Os11g0116400 Os11g0116400 protein, Oryza sativa [A3C801]

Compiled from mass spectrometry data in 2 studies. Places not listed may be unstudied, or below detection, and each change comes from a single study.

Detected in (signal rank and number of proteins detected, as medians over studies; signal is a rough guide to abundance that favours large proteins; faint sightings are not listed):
- leaf  #960 of 7700 (2 studies, 420 to 1500)
- seed  #3800 of 6000 (1 study)

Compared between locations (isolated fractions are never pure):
- seed vs leaf — Oryza sativa — 4.1× lower (n=3)